Title: asns-2 (Asparagine synthetase [glutamine-hydrolyzing]), Caenorhabditis elegans [Q21463]

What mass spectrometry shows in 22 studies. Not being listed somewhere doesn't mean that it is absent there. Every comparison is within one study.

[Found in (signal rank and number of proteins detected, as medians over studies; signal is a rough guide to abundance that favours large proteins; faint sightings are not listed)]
- embryo	#160 of 1900 (1 study)
- dauer larva	#700 of 3100 (1 study)
- whole body	#1300 of 4900 (4 studies, 680 to 1900)
- larva	#1100 of 3300 (1 study)
- whole organism	#1700 of 4100 (6 studies, 690 to 3400)
- young adult	#2000 of 5200 (2 studies, 1400 to 2600)
- whole animal	#2100 of 4700 (4 studies, 940 to 2600)

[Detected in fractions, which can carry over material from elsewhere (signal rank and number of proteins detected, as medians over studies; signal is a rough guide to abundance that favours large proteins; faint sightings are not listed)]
- whole-animal lysate, insoluble fraction	#270 of 2700 (1 study)
- whole-animal lysate, soluble fraction	#560 of 4000 (1 study)
- whole animal, insoluble fraction	#560 of 3900 (1 study)

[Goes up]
- insoluble protein aggregates from Caenorhabditis elegans; day 6 vs day 0, wild type: 4-fold (n=3)
- whole adult C. elegans worms; daf-2(e1370) vs wild type, both at day 15 of adulthood: 2.2-fold (n=4)
- whole wild-type Caenorhabditis elegans worms grown on E. coli; metformin (100 mM) vs untreated, in wild-type worms: 1.8-fold (n=3)

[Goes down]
- single whole adult Caenorhabditis elegans worms; adult day 10 vs adult day 5: 1.5-fold (n=10)
- whole L1 larvae of Caenorhabditis elegans (wild type N2); UV-B (60 mJ/cm2, 6 h) vs mock treatment: 1.9-fold (n=5)
- whole L1 larvae of Caenorhabditis elegans lin-52(n771) mutants; UV-B (60 mJ/cm2, 6 h) vs mock treatment: 1.6-fold (n=5)
- whole daf-2(e1370) mutant Caenorhabditis elegans larvae; L3 larvae (exiting dauer) vs dauer larvae: 2.8-fold (n=3)
- polysome fraction of Caenorhabditis elegans; GCN1 mutant vs wild type, young: 1.9-fold (n=3)